## At5g17530 (phosphoglucomutase (alpha-D-glucose-1,6-bisphosphate-dependent)) in Arabidopsis thaliana

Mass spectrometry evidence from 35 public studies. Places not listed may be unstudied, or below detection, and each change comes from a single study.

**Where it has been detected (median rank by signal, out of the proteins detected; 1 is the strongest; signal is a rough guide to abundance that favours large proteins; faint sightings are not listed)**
* leaf trichomes [#590 of 940 (1 study)]
* seedling [#1300 of 4500 (10 studies, middle half 1300 to 1700)]
* seed [#1800 of 7800 (1 study)]
* rosette [#1100 of 2500 (1 study)]
* leaf [#1200 of 2600 (11 studies, middle half 980 to 1400)]
* whole plant [#1600 of 4600 (5 studies, 1200 to 2100)]
* leaf epidermis [#1500 of 3700 (1 study)]
* seedling (Arabidopsis thaliana with Actinacidiphila cocklensis) [#1200 of 2400 (1 study)]
* seedling (Arabidopsis thaliana with Actinacidiphila bryophytorum) [#1300 of 2400 (1 study)]
* root [#2200 of 6200 (2 studies, 2000 to 2400)]
* shoot [#1800 of 3700 (1 study)]
* dry seed [#2000 of 2800 (1 study)]
* leaf epidermis (Arabidopsis thaliana with Fusarium graminearum) [#2500 of 3600 (1 study)]

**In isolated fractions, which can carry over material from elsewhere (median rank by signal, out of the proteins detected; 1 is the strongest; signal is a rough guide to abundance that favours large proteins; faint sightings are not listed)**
* cell suspension culture, soluble fraction [#1100 of 6000 (1 study)]
* seed, polysomes [#1200 of 5300 (1 study)]
* seed, monosomes [#1500 of 6300 (1 study)]

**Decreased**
* Albugo candida Nc2 infection (10 days) vs uninfected, in apoplastic fluid from leaves of Arabidopsis thaliana: 2.6x (n=3)

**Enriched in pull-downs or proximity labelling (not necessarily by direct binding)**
* CASP1-TurboID vs plasma membrane TurboID (SYP122), in streptavidin pull-downs from roots of Arabidopsis thaliana seedlings fed biotin: quantified only in CASP1-TurboID (n=3)